**Os01g0209000 Mannosyltransferase in Oryza sativa [A0A0P0UZP0]**

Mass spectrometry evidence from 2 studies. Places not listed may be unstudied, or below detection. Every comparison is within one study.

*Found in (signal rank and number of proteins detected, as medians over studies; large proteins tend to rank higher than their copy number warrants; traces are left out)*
- shoot	#2600 of 4300 (1 study)
- shoot (Oryza sativa with Rhizoctonia solani)	#2600 of 4300 (1 study)
- leaf	#4000 of 7800 (1 study)
- seed	#3900 of 6000 (1 study)